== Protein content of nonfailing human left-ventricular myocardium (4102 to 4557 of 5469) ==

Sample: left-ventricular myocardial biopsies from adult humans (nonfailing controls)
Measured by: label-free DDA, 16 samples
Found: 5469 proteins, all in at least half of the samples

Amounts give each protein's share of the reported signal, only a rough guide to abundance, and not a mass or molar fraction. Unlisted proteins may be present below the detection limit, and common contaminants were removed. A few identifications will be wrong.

FDX2 Ferredoxin-2, mitochondrial: 1.7 ppm
FKBP15 FK506-binding protein 15: 1.7 ppm
RALBP1 RalA-binding protein 1: 1.7 ppm
LOXL1 Lysyl oxidase homolog 1: 1.7 ppm
PPL Periplakin: 1.7 ppm
PLCG1 1-phosphatidylinositol 4,5-bisphosphate phosphodiesterase gamma-1: 1.7 ppm
CTSC Dipeptidyl peptidase 1: 1.7 ppm
MTA2 Metastasis-associated protein MTA2: 1.7 ppm
CUX1 Homeobox protein cut-like: 1.7 ppm
METTL16 RNA N(6)-adenosine-methyltransferase METTL16: 1.7 ppm
GNB5 Guanine nucleotide-binding protein subunit beta-5: 1.7 ppm
FADS3 Fatty acid desaturase 3: 1.7 ppm
SH3KBP1 SH3 domain-containing kinase-binding protein 1: 1.7 ppm
DDX3Y ATP-dependent RNA helicase DDX3Y: 1.7 ppm
TNNI1 Troponin I, slow skeletal muscle: 1.7 ppm
PLCD1 1-phosphatidylinositol 4,5-bisphosphate phosphodiesterase delta-1: 1.7 ppm
AAAS Aladin: 1.7 ppm
PLCE1 1-phosphatidylinositol 4,5-bisphosphate phosphodiesterase epsilon-1: 1.7 ppm
SETD2 Histone-lysine N-methyltransferase SETD2: 1.7 ppm
ARHGAP25 Rho GTPase-activating protein 25: 1.7 ppm
TP53RK EKC/KEOPS complex subunit TP53RK: 1.7 ppm
ENY2 Transcription and mRNA export factor ENY2: 1.7 ppm
GABARAPL2 Gamma-aminobutyric acid receptor-associated protein-like 2: 1.7 ppm
DPY30 Protein dpy-30 homolog: 1.7 ppm
TFCP2 Alpha-globin transcription factor CP2: 1.7 ppm
GNL2 Nucleolar GTP-binding protein 2: 1.7 ppm
RGS6 Regulator of G-protein signaling 6: 1.7 ppm
HYI Putative hydroxypyruvate isomerase: 1.7 ppm
CST3 Cystatin-C: 1.7 ppm
EMC4 ER membrane protein complex subunit 4: 1.7 ppm
DPCD Protein DPCD: 1.7 ppm
MRM1 rRNA methyltransferase 1, mitochondrial: 1.7 ppm
PARP4 Protein mono-ADP-ribosyltransferase PARP4: 1.7 ppm
CHMP1B Charged multivesicular body protein 1b: 1.7 ppm
GEMIN5 Gem-associated protein 5: 1.7 ppm
RILPL1 RILP-like protein 1: 1.7 ppm
GALNT16 Polypeptide N-acetylgalactosaminyltransferase 16: 1.7 ppm
TOR1A Torsin-1A: 1.7 ppm
DOCK9 Dedicator of cytokinesis 9: 1.7 ppm
MTO1 5-taurinomethyluridine-[tRNA] synthase subunit MTO1, mitochondrial: 1.7 ppm
PHYKPL 5-phosphohydroxy-L-lysine phospho-lyase: 1.7 ppm
ATP6V1G1 V-type proton ATPase subunit G 1: 1.7 ppm
PCOLCE Procollagen C-endopeptidase enhancer 1: 1.7 ppm
PIGN GPI ethanolamine phosphate transferase 1: 1.7 ppm
CDK4 Cyclin-dependent kinase 4: 1.7 ppm
ZBTB8OS Protein archease: 1.7 ppm
DPP4 Dipeptidyl peptidase 4: 1.7 ppm
COMMD4 COMM domain-containing protein 4: 1.7 ppm
DOCK10 Dedicator of cytokinesis protein 10: 1.7 ppm
GAK Cyclin-G-associated kinase: 1.7 ppm
SIK2 Serine/threonine-protein kinase SIK2: 1.7 ppm
WDR73 Integrator complex assembly factor WDR73: 1.7 ppm
THRAP3 Thyroid hormone receptor-associated protein 3: 1.7 ppm
SRPK2 SRSF protein kinase 2: 1.7 ppm
KAT8 Histone acetyltransferase KAT8: 1.7 ppm
KIF3A Kinesin-like protein KIF3A: 1.7 ppm
DAB2 Disabled homolog 2: 1.7 ppm
SUPT5H Transcription elongation factor SPT5: 1.7 ppm
RUFY1 RUN and FYVE domain-containing protein 1: 1.7 ppm
C6orf89 Bombesin receptor-activated protein C6orf89: 1.7 ppm
DNAJC19 Mitochondrial import inner membrane translocase subunit TIM14: 1.7 ppm
LRRC8A Volume-regulated anion channel subunit LRRC8A: 1.6 ppm
SELENOT Thioredoxin reductase-like selenoprotein T: 1.6 ppm
DMXL2 DmX-like protein 2: 1.6 ppm
TP53BP2 Apoptosis-stimulating of p53 protein 2: 1.6 ppm
ALKBH5 RNA demethylase ALKBH5: 1.6 ppm
BRCC3 Lys-63-specific deubiquitinase BRCC36: 1.6 ppm
TRIOBP TRIO and F-actin-binding protein: 1.6 ppm
HEATR5B HEAT repeat-containing protein 5B: 1.6 ppm
CALCOCO1 Calcium-binding and coiled-coil domain-containing protein 1: 1.6 ppm
DLG1 Disks large homolog 1: 1.6 ppm
WLS Protein wntless homolog: 1.6 ppm
F12 Coagulation factor XII: 1.6 ppm
SLC12A2 Solute carrier family 12 member 2: 1.6 ppm
CYFIP2 Cytoplasmic FMR1-interacting protein 2: 1.6 ppm
PTBP2 Polypyrimidine tract-binding protein 2: 1.6 ppm
F3 Tissue factor: 1.6 ppm
PCDH18 Protocadherin-18: 1.6 ppm
SRSF11 Serine/arginine-rich splicing factor 11: 1.6 ppm
SEC13 Protein SEC13 homolog: 1.6 ppm
RASAL2 Ras GTPase-activating protein nGAP: 1.6 ppm
JCAD Junctional cadherin 5-associated protein: 1.6 ppm
DNLZ DNL-type zinc finger protein: 1.6 ppm
ITGA2B Integrin alpha-IIb: 1.6 ppm
CTSF Cathepsin F: 1.6 ppm
ERGIC3 Endoplasmic reticulum-Golgi intermediate compartment protein 3: 1.6 ppm
SERPINE2 Glia-derived nexin: 1.6 ppm
ATF7IP Activating transcription factor 7-interacting protein 1: 1.6 ppm
RUSF1 RUS family member 1: 1.6 ppm
JAGN1 Protein jagunal homolog 1: 1.6 ppm
GUK1 Guanylate kinase: 1.6 ppm
VRK2 Serine/threonine-protein kinase VRK2: 1.6 ppm
ACP2 Lysosomal acid phosphatase: 1.6 ppm
CNOT7 CCR4-NOT transcription complex subunit 7: 1.6 ppm
RBM12 RNA-binding protein 12: 1.6 ppm
GOLGA2 Golgin subfamily A member 2: 1.6 ppm
PTPRA Receptor-type tyrosine-protein phosphatase alpha: 1.6 ppm
GRWD1 Glutamate-rich WD repeat-containing protein 1: 1.6 ppm
ADCY9 Adenylate cyclase type 9: 1.6 ppm
PSMD10 26S proteasome non-ATPase regulatory subunit 10: 1.6 ppm
GRK6 G protein-coupled receptor kinase 6: 1.6 ppm
AGAP3 Arf-GAP with GTPase, ANK repeat and PH domain-containing protein 3: 1.6 ppm
WDR5 WD repeat-containing protein 5: 1.6 ppm
HMOX1 Heme oxygenase 1: 1.6 ppm
EFL1 Elongation factor-like GTPase 1: 1.6 ppm
NAA50 N-alpha-acetyltransferase 50: 1.6 ppm
TMEM161A Transmembrane protein 161A: 1.6 ppm
SMUG1 Single-strand selective monofunctional uracil DNA glycosylase: 1.6 ppm
DIDO1 Death-inducer obliterator 1: 1.6 ppm
RWDD1 RWD domain-containing protein 1: 1.6 ppm
BAZ1B Tyrosine-protein kinase BAZ1B: 1.6 ppm
ABCD1 ATP-binding cassette sub-family D member 1: 1.6 ppm
ISG15 Ubiquitin-like protein ISG15: 1.6 ppm
ZFR Zinc finger RNA-binding protein: 1.6 ppm
NOL11 Nucleolar protein 11: 1.6 ppm
GIMAP4 GTPase IMAP family member 4: 1.6 ppm
ADO 2-aminoethanethiol dioxygenase: 1.6 ppm
PTPRE Receptor-type tyrosine-protein phosphatase epsilon: 1.6 ppm
MTX3 Metaxin-3: 1.6 ppm
DDHD2 Triacylglycerol hydrolase DDHD2: 1.6 ppm
TBXAS1 Thromboxane-A synthase: 1.6 ppm
SLC27A3 Long-chain fatty acid transport protein 3: 1.6 ppm
PRORP Mitochondrial ribonuclease P catalytic subunit: 1.6 ppm
NFIB Nuclear factor 1: 1.6 ppm
KIAA1191 Putative monooxygenase p33MONOX: 1.6 ppm
PPIP5K2 Inositol hexakisphosphate and diphosphoinositol-pentakisphosphate kinase 2: 1.6 ppm
GNPAT Dihydroxyacetone phosphate acyltransferase: 1.6 ppm
SYNJ2 Synaptojanin-2: 1.6 ppm
ALAS1 5-aminolevulinate synthase, non-specific, mitochondrial: 1.6 ppm
PCNP PEST proteolytic signal-containing nuclear protein: 1.5 ppm
REPS1 RalBP1-associated Eps domain-containing protein 1: 1.5 ppm
BABAM1 BRISC and BRCA1-A complex member 1: 1.5 ppm
C1QB Complement C1q subcomponent subunit B: 1.5 ppm
PGGT1B Geranylgeranyl transferase type-1 subunit beta: 1.5 ppm
CSRP2 Cysteine and glycine-rich protein 2: 1.5 ppm
CPEB4 Cytoplasmic polyadenylation element-binding protein 4: 1.5 ppm
STARD7 StAR-related lipid transfer protein 7, mitochondrial: 1.5 ppm
GMFB Glia maturation factor beta: 1.5 ppm
PKIG cAMP-dependent protein kinase inhibitor gamma: 1.5 ppm
RBP7 Retinoid-binding protein 7: 1.5 ppm
MYBBP1A Myb-binding protein 1A: 1.5 ppm
MMRN1 Multimerin-1: 1.5 ppm
ARAP1 Arf-GAP with Rho-GAP domain, ANK repeat and PH domain-containing protein 1: 1.5 ppm
ENPP4 Bis(5'-adenosyl)-triphosphatase ENPP4: 1.5 ppm
SMPD1 Sphingomyelin phosphodiesterase: 1.5 ppm
NMNAT1 Nicotinamide/nicotinic acid mononucleotide adenylyltransferase 1: 1.5 ppm
S1PR1 Sphingosine 1-phosphate receptor 1: 1.5 ppm
POMGNT1 Protein O-linked-mannose beta-1,2-N-acetylglucosaminyltransferase 1: 1.5 ppm
ADAM10 Disintegrin and metalloproteinase domain-containing protein 10: 1.5 ppm
MIEN1 Migration and invasion enhancer 1: 1.5 ppm
UBE2F NEDD8-conjugating enzyme UBE2F: 1.5 ppm
USHBP1 Harmonin-binding protein USHBP1: 1.5 ppm
ZFYVE19 Abscission/NoCut checkpoint regulator: 1.5 ppm
SMARCE1 SWI/SNF-related matrix-associated actin-dependent regulator of chromatin subfamily E member 1: 1.5 ppm
PCM1 Pericentriolar material 1 protein: 1.5 ppm
PIP4K2A Phosphatidylinositol 5-phosphate 4-kinase type-2 alpha: 1.5 ppm
KBTBD11 Kelch repeat and BTB domain-containing protein 11: 1.5 ppm
PTGS1 Prostaglandin G/H synthase 1: 1.5 ppm
TEX2 Testis-expressed protein 2: 1.5 ppm
SMCR8 Guanine nucleotide exchange protein SMCR8: 1.5 ppm
SRXN1 Sulfiredoxin-1: 1.5 ppm
VCPIP1 Deubiquitinating protein VCPIP1: 1.5 ppm
YAP1 Transcriptional coactivator YAP1: 1.5 ppm
ATP2B1 Plasma membrane calcium-transporting ATPase 1: 1.5 ppm
OXR1 Oxidation resistance protein 1: 1.5 ppm
NRM Nurim: 1.5 ppm
RARS2 Probable arginine--tRNA ligase, mitochondrial: 1.5 ppm
ASB2 Ankyrin repeat and SOCS box protein 2: 1.5 ppm
PTPRC Receptor-type tyrosine-protein phosphatase C: 1.5 ppm
TRAPPC11 Trafficking protein particle complex subunit 11: 1.5 ppm
ANKRD13A Ankyrin repeat domain-containing protein 13A: 1.5 ppm
STX10 Syntaxin-10: 1.5 ppm
CD274 Programmed cell death 1 ligand 1: 1.5 ppm
FUCA1 Tissue alpha-L-fucosidase: 1.5 ppm
CIBAR1 CBY1-interacting BAR domain-containing protein 1: 1.5 ppm
PROS1 Vitamin K-dependent protein S: 1.5 ppm
FGF2 Fibroblast growth factor 2: 1.5 ppm
ASPSCR1 Tether containing UBX domain for GLUT4: 1.5 ppm
DEPTOR DEP domain-containing mTOR-interacting protein: 1.5 ppm
SETX Probable helicase senataxin: 1.5 ppm
SQSTM1 Sequestosome-1: 1.5 ppm
PECR Peroxisomal trans-2-enoyl-CoA reductase: 1.5 ppm
TAF7 Transcription initiation factor TFIID subunit 7: 1.5 ppm
GFOD1 Glucose-fructose oxidoreductase domain-containing protein 1: 1.5 ppm
MVK Mevalonate kinase: 1.5 ppm
MRPL32 Large ribosomal subunit protein bL32m: 1.5 ppm
NFASC Neurofascin: 1.5 ppm
ZC3H7B Zinc finger CCCH domain-containing protein 7B: 1.5 ppm
ALDOB Fructose-bisphosphate aldolase B: 1.5 ppm
MROH1 Maestro heat-like repeat-containing protein family member 1: 1.5 ppm
NUP210 Nuclear pore membrane glycoprotein 210: 1.5 ppm
C1QA Complement C1q subcomponent subunit A: 1.5 ppm
TEX10 Testis-expressed protein 10: 1.5 ppm
COG8 Conserved oligomeric Golgi complex subunit 8: 1.4 ppm
SELENOH Selenoprotein H: 1.4 ppm
SRPX Sushi repeat-containing protein SRPX: 1.4 ppm
LDAH Lipid droplet-associated hydrolase: 1.4 ppm
FAM210B Protein FAM210B, mitochondrial: 1.4 ppm
CFAP43 Cilia- and flagella-associated protein 43: 1.4 ppm
IFIT3 Interferon-induced protein with tetratricopeptide repeats 3: 1.4 ppm
TSC1 Hamartin: 1.4 ppm
HIP1R Huntingtin-interacting protein 1-related protein: 1.4 ppm
COMP Cartilage oligomeric matrix protein: 1.4 ppm
SEC14L1 SEC14-like protein 1: 1.4 ppm
MGAT1 Alpha-1,3-mannosyl-glycoprotein 2-beta-N-acetylglucosaminyltransferase: 1.4 ppm
BUB3 Mitotic checkpoint protein BUB3: 1.4 ppm
ICA1 Islet cell autoantigen 1: 1.4 ppm
FRMD4A FERM domain-containing protein 4A: 1.4 ppm
RAPGEF6 Rap guanine nucleotide exchange factor 6: 1.4 ppm
NUDT2 Bis(5'-nucleosyl)-tetraphosphatase [asymmetrical]: 1.4 ppm
PAFAH1B3 Platelet-activating factor acetylhydrolase IB subunit alpha1: 1.4 ppm
DAZAP1 DAZ-associated protein 1: 1.4 ppm
NAAA N-acylethanolamine-hydrolyzing acid amidase: 1.4 ppm
TRRAP Transformation/transcription domain-associated protein: 1.4 ppm
NBR1 Next to BRCA1 gene 1 protein: 1.4 ppm
USP11 Ubiquitin carboxyl-terminal hydrolase 11: 1.4 ppm
DNAH14 Dynein axonemal heavy chain 14: 1.4 ppm
MPV17L2 Mpv17-like protein 2: 1.4 ppm
DIAPH2 Protein diaphanous homolog 2: 1.4 ppm
DCUN1D3 DCN1-like protein 3: 1.4 ppm
STK4 Serine/threonine-protein kinase 4: 1.4 ppm
TANK TRAF family member-associated NF-kappa-B activator: 1.4 ppm
ECM1 Extracellular matrix protein 1: 1.4 ppm
AKAP11 A-kinase anchor protein 11: 1.4 ppm
PNPLA8 Calcium-independent phospholipase A2-gamma: 1.4 ppm
AP1S2 AP-1 complex subunit sigma-2: 1.4 ppm
ZBTB1 Zinc finger and BTB domain-containing protein 1: 1.4 ppm
ZPR1 Zinc finger protein ZPR1: 1.4 ppm
SESTD1 SEC14 domain and spectrin repeat-containing protein 1: 1.4 ppm
GOLIM4 Golgi integral membrane protein 4: 1.4 ppm
ASH2L Set1/Ash2 histone methyltransferase complex subunit ASH2: 1.4 ppm
RETREG1 Reticulophagy regulator 1: 1.4 ppm
IFI30 Gamma-interferon-inducible lysosomal thiol reductase: 1.4 ppm
PGM2L1 Glucose 1,6-bisphosphate synthase: 1.4 ppm
LTBP1 Latent-transforming growth factor beta-binding protein 1: 1.4 ppm
BRD4 Bromodomain-containing protein 4: 1.4 ppm
CHMP5 Charged multivesicular body protein 5: 1.4 ppm
ACTL6A Actin-like protein 6A: 1.4 ppm
NAIP Baculoviral IAP repeat-containing protein 1: 1.4 ppm
COLEC12 Collectin-12: 1.4 ppm
MICAL1 [F-actin]-monooxygenase MICAL1: 1.4 ppm
MAPKAP1 Target of rapamycin complex 2 subunit MAPKAP1: 1.4 ppm
SMPD4 Sphingomyelin phosphodiesterase 4: 1.4 ppm
TMTC3 Protein O-mannosyl-transferase TMTC3: 1.4 ppm
EOGT EGF domain-specific O-linked N-acetylglucosamine transferase: 1.4 ppm
PIGK GPI-anchor transamidase: 1.4 ppm
ALPL Alkaline phosphatase, tissue-nonspecific isozyme: 1.4 ppm
GCA Grancalcin: 1.4 ppm
ABI3 ABI gene family member 3: 1.4 ppm
SHMT1 Serine hydroxymethyltransferase, cytosolic: 1.4 ppm
MAP4K3 Mitogen-activated protein kinase kinase kinase kinase 3: 1.4 ppm
EGLN1 Egl nine homolog 1: 1.4 ppm
ST7 Suppressor of tumorigenicity 7 protein: 1.4 ppm
ARL6 ADP-ribosylation factor-like protein 6: 1.4 ppm
MON2 Protein MON2 homolog: 1.4 ppm
CDK5RAP2 CDK5 regulatory subunit-associated protein 2: 1.4 ppm
SCAMP2 Secretory carrier-associated membrane protein 2: 1.4 ppm
B3GNTL1 Queuosine-tRNA galactosyltransferase: 1.3 ppm
IKBKB Inhibitor of nuclear factor kappa-B kinase subunit beta: 1.3 ppm
BPI Bactericidal permeability-increasing protein: 1.3 ppm
RETREG3 Reticulophagy regulator 3: 1.3 ppm
SERGEF Secretion-regulating guanine nucleotide exchange factor: 1.3 ppm
HK2 Hexokinase-2: 1.3 ppm
RAB35 Ras-related protein Rab-35: 1.3 ppm
LAGE3 EKC/KEOPS complex subunit LAGE3: 1.3 ppm
SFN 14-3-3 protein sigma: 1.3 ppm
CSNK1D Casein kinase I isoform delta: 1.3 ppm
RBM45 RNA-binding protein 45: 1.3 ppm
BPNT2 Golgi-resident adenosine 3',5'-bisphosphate 3'-phosphatase: 1.3 ppm
TMEM87A Transmembrane protein 87A: 1.3 ppm
RPA2 Replication protein A 32 kDa subunit: 1.3 ppm
PSMB9 Proteasome subunit beta type-9: 1.3 ppm
CWF19L1 CWF19-like protein 1: 1.3 ppm
GOLPH3 Golgi phosphoprotein 3: 1.3 ppm
EXD2 Exonuclease 3'-5' domain-containing protein 2: 1.3 ppm
IGHV1OR15-1 Immunoglobulin heavy variable 1/OR15-1 (non-functional): 1.3 ppm
STARD13 StAR-related lipid transfer protein 13: 1.3 ppm
TRMT11 tRNA (guanine(10)-N(2))-methyltransferase TRMT11: 1.3 ppm
COG1 Conserved oligomeric Golgi complex subunit 1: 1.3 ppm
FBXO32 F-box only protein 32: 1.3 ppm
PPM1G Protein phosphatase 1G: 1.3 ppm
EFNB1 Ephrin-B1: 1.3 ppm
EMSY BRCA2-interacting transcriptional repressor EMSY: 1.3 ppm
TMEM186 Transmembrane protein 186: 1.3 ppm
PIK3R4 Phosphoinositide 3-kinase regulatory subunit 4: 1.3 ppm
OLFML3 Olfactomedin-like protein 3: 1.3 ppm
TTC19 Tetratricopeptide repeat protein 19, mitochondrial: 1.3 ppm
FHOD1 FH1/FH2 domain-containing protein 1: 1.3 ppm
TRAPPC1 Trafficking protein particle complex subunit 1: 1.3 ppm
SYDE1 Rho GTPase-activating protein SYDE1: 1.3 ppm
LPGAT1 Acyl-CoA:lysophosphatidylglycerol acyltransferase 1: 1.3 ppm
TSPAN9 Tetraspanin-9: 1.3 ppm
WAC WW domain-containing adapter protein with coiled-coil: 1.3 ppm
H3C15/H3-4/H3C1 Histone H3.2: 1.3 ppm
PSMG1 Proteasome assembly chaperone 1: 1.3 ppm
PRRC1 Protein PRRC1: 1.3 ppm
THOC6 THO complex subunit 6: 1.3 ppm
TRIP6 Thyroid receptor-interacting protein 6: 1.3 ppm
SLC25A15 Mitochondrial ornithine transporter 1: 1.3 ppm
UNC13B Protein unc-13 homolog B: 1.3 ppm
PDLIM2 PDZ and LIM domain protein 2: 1.3 ppm
UBXN2A UBX domain-containing protein 2A: 1.3 ppm
NMT2 Glycylpeptide N-tetradecanoyltransferase 2: 1.3 ppm
TP53BP1 TP53-binding protein 1: 1.3 ppm
ESRRA Steroid hormone receptor ERR1: 1.3 ppm
NCALD Neurocalcin-delta: 1.3 ppm
SMAD4 Mothers against decapentaplegic homolog 4: 1.3 ppm
RPL7L1 Ribosomal protein uL30-like: 1.3 ppm
PLCG2 1-phosphatidylinositol 4,5-bisphosphate phosphodiesterase gamma-2: 1.3 ppm
SAMD4A Protein Smaug homolog 1: 1.3 ppm
MYCBP c-Myc-binding protein: 1.3 ppm
MCMBP Mini-chromosome maintenance complex-binding protein: 1.3 ppm
TRMT2B tRNA (uracil-5-)-methyltransferase homolog B: 1.3 ppm
CTSS Cathepsin S: 1.3 ppm
GET4 Golgi to ER traffic protein 4 homolog: 1.3 ppm
RETN Resistin: 1.3 ppm
HEATR1 HEAT repeat-containing protein 1: 1.3 ppm
DGKA Diacylglycerol kinase alpha: 1.3 ppm
PRODH Proline dehydrogenase 1, mitochondrial: 1.3 ppm
PPP1R21 Protein phosphatase 1 regulatory subunit 21: 1.3 ppm
GNL1 Guanine nucleotide-binding protein-like 1: 1.3 ppm
RAP1GDS1 Rap1 GTPase-GDP dissociation stimulator 1: 1.3 ppm
WIPI2 WD repeat domain phosphoinositide-interacting protein 2: 1.2 ppm
SYAP1 Synapse-associated protein 1: 1.2 ppm
NTMT1 N-terminal Xaa-Pro-Lys N-methyltransferase 1: 1.2 ppm
IGLV6-57 Immunoglobulin lambda variable 6-57: 1.2 ppm
TAP2 Antigen peptide transporter 2: 1.2 ppm
WDR7 WD repeat-containing protein 7: 1.2 ppm
SPCS2 Signal peptidase complex subunit 2: 1.2 ppm
DAND5 DAN domain family member 5: 1.2 ppm
POLRMT DNA-directed RNA polymerase, mitochondrial: 1.2 ppm
CLCN7 H(+)/Cl(-) exchange transporter 7: 1.2 ppm
TMEM47 Transmembrane protein 47: 1.2 ppm
PTP4A3 Protein tyrosine phosphatase type IVA 3: 1.2 ppm
INTS7 Integrator complex subunit 7: 1.2 ppm
PTP4A2/PTP4A1 Protein tyrosine phosphatase type IVA 2: 1.2 ppm
CSTF2T Cleavage stimulation factor subunit 2 tau variant: 1.2 ppm
PADI4 Protein-arginine deiminase type-4: 1.2 ppm
SMG9 Nonsense-mediated mRNA decay factor SMG9: 1.2 ppm
RAB3GAP1 Rab3 GTPase-activating protein catalytic subunit: 1.2 ppm
EP400 E1A-binding protein p400: 1.2 ppm
BNIP3 BCL2/adenovirus E1B 19 kDa protein-interacting protein 3: 1.2 ppm
SUPT6H Transcription elongation factor SPT6: 1.2 ppm
CD74 HLA class II histocompatibility antigen gamma chain: 1.2 ppm
FADD FAS-associated death domain protein: 1.2 ppm
SESN1 Sestrin-1: 1.2 ppm
SARM1 NAD(+) hydrolase SARM1: 1.2 ppm
NCF2 Neutrophil cytosol factor 2: 1.2 ppm
MYOZ1 Myozenin-1: 1.2 ppm
CFAP210 Cilia- and flagella- associated protein 210: 1.2 ppm
STK39 STE20/SPS1-related proline-alanine-rich protein kinase: 1.2 ppm
TBL1XR1 F-box-like/WD repeat-containing protein TBL1XR1: 1.2 ppm
ARMC8 Armadillo repeat-containing protein 8: 1.2 ppm
IMPACT Protein IMPACT: 1.2 ppm
ATG2A Autophagy-related protein 2 homolog A: 1.2 ppm
MTMR2 Phosphatidylinositol-3,5-bisphosphate 3-phosphatase MTMR2: 1.2 ppm
HK3 Hexokinase-3: 1.2 ppm
TENM2 Teneurin-2: 1.2 ppm
TMEM242 Transmembrane protein 242: 1.2 ppm
OTUD7B OTU domain-containing protein 7B: 1.2 ppm
SMYD5 Protein-lysine N-trimethyltransferase SMYD5: 1.2 ppm
MYH8 Myosin-8: 1.2 ppm
ERCC3 General transcription and DNA repair factor IIH helicase/translocase subunit XPB: 1.2 ppm
HEATR3 HEAT repeat-containing protein 3: 1.2 ppm
ARFRP1 ADP-ribosylation factor-related protein 1: 1.2 ppm
ENPEP Glutamyl aminopeptidase: 1.2 ppm
BTN3A1 Butyrophilin subfamily 3 member A1: 1.2 ppm
PDCL3 Phosducin-like protein 3: 1.2 ppm
QTRT2 Queuine tRNA-ribosyltransferase accessory subunit 2: 1.2 ppm
MCUR1 Mitochondrial calcium uniporter regulator 1: 1.2 ppm
CDKN1B Cyclin-dependent kinase inhibitor 1B: 1.2 ppm
NEDD4L E3 ubiquitin-protein ligase NEDD4-like: 1.2 ppm
ARHGEF18 Rho guanine nucleotide exchange factor 18: 1.2 ppm
SMU1 WD40 repeat-containing protein SMU1: 1.2 ppm
PRPF6 Pre-mRNA-processing factor 6: 1.2 ppm
PPP1R14C Protein phosphatase 1 regulatory subunit 14C: 1.2 ppm
ST3GAL6 Type 2 lactosamine alpha-2,3-sialyltransferase: 1.2 ppm
GGCX Vitamin K-dependent gamma-carboxylase: 1.2 ppm
TBC1D24 TBC1 domain family member 24: 1.2 ppm
MRS2 Magnesium transporter MRS2 homolog, mitochondrial: 1.2 ppm
WDR47 WD repeat-containing protein 47: 1.2 ppm
NAA35 N-alpha-acetyltransferase 35, NatC auxiliary subunit: 1.2 ppm
PRX Periaxin: 1.2 ppm
HERC3 Probable E3 ubiquitin-protein ligase HERC3: 1.2 ppm
MBLAC2 Acyl-coenzyme A thioesterase MBLAC2: 1.2 ppm
LRCH3 DISP complex protein LRCH3: 1.2 ppm
RNF126 E3 ubiquitin-protein ligase RNF126: 1.2 ppm
ADIRF Adipogenesis regulatory factor: 1.2 ppm
ITPR3 Inositol 1,4,5-trisphosphate-gated calcium channel ITPR3: 1.2 ppm
HSPA14 Heat shock 70 kDa protein 14: 1.2 ppm
SELENOM Selenoprotein M: 1.1 ppm
USP46 Ubiquitin carboxyl-terminal hydrolase 46: 1.1 ppm
SIN3A Paired amphipathic helix protein Sin3a: 1.1 ppm
SRSF5 Serine/arginine-rich splicing factor 5: 1.1 ppm
PPP2R3A Serine/threonine-protein phosphatase 2A regulatory subunit B'' subunit alpha: 1.1 ppm
PTPN12 Tyrosine-protein phosphatase non-receptor type 12: 1.1 ppm
OTUD4 OTU domain-containing protein 4: 1.1 ppm
PPP4R1 Serine/threonine-protein phosphatase 4 regulatory subunit 1: 1.1 ppm
DCLK1 Serine/threonine-protein kinase DCLK1: 1.1 ppm
HSPA1L Heat shock 70 kDa protein 1-like: 1.1 ppm
TRIM5 Tripartite motif-containing protein 5: 1.1 ppm
HOMER3 Homer protein homolog 3: 1.1 ppm
ARHGEF6 Rho guanine nucleotide exchange factor 6: 1.1 ppm
NUP54 Nucleoporin p54: 1.1 ppm
EFCAB5 EF-hand calcium-binding domain-containing protein 5: 1.1 ppm
BCL2L1 Bcl-2-like protein 1: 1.1 ppm
RNF146 E3 ubiquitin-protein ligase RNF146: 1.1 ppm
SETD1A Histone-lysine N-methyltransferase SETD1A: 1.1 ppm
FAM241A Uncharacterized protein FAM241A: 1.1 ppm
PDS5B Sister chromatid cohesion protein PDS5 homolog B: 1.1 ppm
RWDD4 RWD domain-containing protein 4: 1.1 ppm
LYN Tyrosine-protein kinase Lyn: 1.1 ppm
PHACTR2 Phosphatase and actin regulator 2: 1.1 ppm
PPFIA1 Liprin-alpha-1: 1.1 ppm
PLAC9 Placenta-specific protein 9: 1.1 ppm
RAB3D Ras-related protein Rab-3D: 1.1 ppm
FKBP5 Peptidyl-prolyl cis-trans isomerase FKBP5: 1.1 ppm
C1orf198 Uncharacterized protein C1orf198: 1.1 ppm
TIMM8B Mitochondrial import inner membrane translocase subunit Tim8 B: 1.1 ppm
TMEM38A Trimeric intracellular cation channel type A: 1.1 ppm
TTC27 Tetratricopeptide repeat protein 27: 1.1 ppm
MAN2B2 Epididymis-specific alpha-mannosidase: 1.1 ppm
XPOT Exportin-T: 1.1 ppm
PLA2G4F Cytosolic phospholipase A2 zeta: 1.1 ppm
IGHV4-38-2/IGHV4-30-4/IGHV4-61/… Immunoglobulin heavy variable 4-38-2: 1.1 ppm
SRSF9 Serine/arginine-rich splicing factor 9: 1.1 ppm
CFLAR CASP8 and FADD-like apoptosis regulator: 1.1 ppm
SLC25A30 Kidney mitochondrial carrier protein 1: 1.1 ppm
LRRK2 Leucine-rich repeat serine/threonine-protein kinase 2: 1.1 ppm
ATL1 Atlastin-1: 1.1 ppm
DOCK8 Dedicator of cytokinesis protein 8: 1.1 ppm
RASA1 Ras GTPase-activating protein 1: 1.1 ppm
CENPB Major centromere autoantigen B: 1.1 ppm
HVCN1 Voltage-gated hydrogen channel 1: 1.1 ppm
NAGLU Alpha-N-acetylglucosaminidase: 1.1 ppm
SLC35E1 Solute carrier family 35 member E1: 1.1 ppm
LRIG1 Leucine-rich repeats and immunoglobulin-like domains protein 1: 1.1 ppm
PPP1R10 Serine/threonine-protein phosphatase 1 regulatory subunit 10: 1.1 ppm
CNTN1 Contactin-1: 1.1 ppm
CYBB NADPH oxidase 2: 1.1 ppm
MAML3 Mastermind-like protein 3: 1.1 ppm
PRKCD Protein kinase C delta type: 1.1 ppm
IGLV3-25/IGLV3-27 Immunoglobulin lambda variable 3-25: 1.1 ppm
TM9SF3 Transmembrane 9 superfamily member 3: 1.1 ppm
RHBDD2 Rhomboid domain-containing protein 2: 1.1 ppm
SLFN5 Schlafen family member 5: 1.1 ppm
RAP2B Ras-related protein Rap-2b: 1.1 ppm
POLR2L DNA-directed RNA polymerases I, II, and III subunit RPABC5: 1.1 ppm
SUSD2 Sushi domain-containing protein 2: 1.1 ppm
FUT11 GDP-fucose protein O-fucosyltransferase 4: 1.1 ppm
POLR1E DNA-directed RNA polymerase I subunit RPA49: 1.1 ppm
SP100 Nuclear autoantigen Sp-100: 1.1 ppm
TAB3 TGF-beta-activated kinase 1 and MAP3K7-binding protein 3: 1.1 ppm
KDM3B Lysine-specific demethylase 3B: 1.1 ppm
RAB22A Ras-related protein Rab-22A: 1.1 ppm
TMEM68 DGAT1/2-independent enzyme synthesizing storage lipids: 1.1 ppm